## pcaB (3-carboxy-cis,cis-muconate cycloisomerase), Pseudomonas putida

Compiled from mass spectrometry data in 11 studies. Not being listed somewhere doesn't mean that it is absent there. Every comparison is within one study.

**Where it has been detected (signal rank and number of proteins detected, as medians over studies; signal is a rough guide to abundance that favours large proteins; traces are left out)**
cultured cells — #890 of 1900 (9 studies, middle half 810 to 1100)

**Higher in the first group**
gacA deletion vs parent strain, in engineered Pseudomonas putida KT2440 strain 2162 cells: 1.8x (n=4)
acetate vs glucose as carbon source, in Pseudomonas putida KT2440 wild-type strain cultures: 4.1x (n=3)
glucose with acetate vs glucose alone, in Pseudomonas putida KT2440 wild-type strain cultures: 4.3x (n=3)
48 h vs 8 h in deepwell plates, in Pseudomonas putida KT2440 engineered strain 2595: 1.7x (n=3)
CRISPRi of PP_0812, PP_0815 vs control strain, in Pseudomonas putida KT2440 isoprenol-producing CRISPRi strains: 4.7x (n=3)
0.2 mM NaF vs no NaF in crcB deletion, in Pseudomonas putida KT2440 cells in early exponential growth: 2.1x (n=3)
acetate vs glucose as sole carbon source, in rhamnolipid-producing Pseudomonas putida JAG1 (KT2440 derivative) cells grown in M9 mineral medium: 1.9x (n=5)

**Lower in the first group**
isoprenol vs no isoprenol, in Pseudomonas putida KT2440 strain HGL0496 cultured in M9 glucose medium: 2.4x (n=3)
isoprenol vs no isoprenol, in Pseudomonas putida KT2440 strain HGL0500 cultured in M9 glucose medium: 2.3x (n=3)
isoprenol vs no isoprenol, in Pseudomonas putida KT2440 strain HGL0638 cultured in M9 glucose medium: 3.3x (n=3)
acetate-evolved clone vs parental strain, both grown in 100 mM acetate, in genome-reduced Pseudomonas putida KT2440 SEM1.4 cells grown on acetate minimal medium: 2x (n=4)